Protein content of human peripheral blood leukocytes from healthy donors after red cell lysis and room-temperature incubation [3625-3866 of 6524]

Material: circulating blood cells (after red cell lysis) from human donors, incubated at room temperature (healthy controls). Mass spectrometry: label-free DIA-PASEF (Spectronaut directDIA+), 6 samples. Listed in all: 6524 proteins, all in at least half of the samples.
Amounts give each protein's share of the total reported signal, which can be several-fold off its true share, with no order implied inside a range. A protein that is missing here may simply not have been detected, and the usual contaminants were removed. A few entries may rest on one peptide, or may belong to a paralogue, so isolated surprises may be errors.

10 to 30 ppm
AACS
AASDHPPT
ABHD17B
ACOT8
ADAM19
ADPRH
AGPAT3
AKAP8
AKT1
ANKRD13D
ANKRD17
ANKS1A
AOC1
AP1S1
APOE
ARFIP1
ARHGAP6
ARID2
ATP5PF
BAD
BCAS2
BCKDHB
BCL2L15
BPTF
BRAF
BRD8
C16orf54
C2orf76
CCNY
CCR7
CD81
CDC123
CDK6
CDKN1B
CFH
CHCHD4
CHD2
CHMP7
CLASP2
CLN5
CLP1
CLPB
CNOT7
CRACR2A
CREG1
CSTF1
CWC27
CXCR2
DAP3
DCTN6
DDB2
DHCR7
DIMT1
DMAC1
DNAJB2
DUSP12
ECE1
EGLN1
EIF2B4
EIF4E2
ELOVL1
EOGT
ERGIC2
EXOC6
EXOSC10
EXOSC3
F8A1
FAAH
FAM177A1
FAM241A
FAM76B
FASTKD2
FBXO3
FGGY
FMR1
GIMAP7
GMFB
GNB1L
GOLGA2
GOPC
GPKOW
GSTZ1
HAAO
HGSNAT
HLA-DQB1
HSPA4L
ICAM2
ICAM4
IGKV4-1
IGLV1-40
IKZF1
INHBA
INTS9
IRAG1
IRAK4
IRF2
IRF5
ISCU
ITCH
ITGA9
IVNS1ABP
JPT2
KPNA1
KYNU
LACTB2
LDAH
LIMK2
LIN52
LMAN2L
LYSMD2
LYST
MAD1L1
MIB1
MLPH
MPRIP
MRPL11
MT-ATP8
MYO1C
NAA25
NAT1
NCOA1
NDRG2
NDUFA11
NDUFA6
NELFA
NFYC
NME3
NUFIP2
OAT
OSBPL1A
PARP16
PCCA
PCIF1
PDCL3
PDHX
PDXDC1
PIGBOS1
POLB
POTEKP
PPCDC
PQBP1
PRPF38B
PTGES2
RABGAP1L
RBM12B
RBM6
RBPJ
RCN1
RHCE
RHOT2
RIMOC1
RNF40
RNMT
RPAP3
RPL8
RRAS
SAMD9
SCAMP4
SCRN2
SCYL1
SERPINF2
SHTN1
SIAE
SIGMAR1
SIK3
SLAIN2
SLC25A10
SLC35B2
SLIRP
SNX11
SP110
SPAG7
SPNS3
STAT2
STK11
STK3
SUGP2
TAFAZZIN
TBC1D24
TCEAL5/TCEAL3
TECPR2
TGM2
THAP12
TMCO1
TMEM120A
TMOD1
TNIK
TNIP1
TOP2A
TOR1AIP2
TPSB2/TPSAB1
TRA2B
TRAF2
TRAPPC10
TRBC2/TRBC1/TRB
TRRAP
TSSC4
TXLNG
TXN2
UBL3
UBQLN2
UFSP2
USP10
USP39
VAV3
VEZF1
VTI1A
WDR70
XPC
YIF1B
ZBED1
ZFAND1
ZFYVE1
ZNF516
ZNF706

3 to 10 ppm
ALG6
BPNT2
BRCC3
CBR4
COG6
CPVL
CRAT
EMC3
F2RL3
HIGD1A
NTPCR
PCDHGA9/PCDHGA8
PEAK3
PPM1M
PSME4
SLC25A40
SLC9A1
SMPD3
SNW1
TBCEL
TEX10
TOR1B
TRADD
UBE2B
XPO6
ZFP91
ZNF384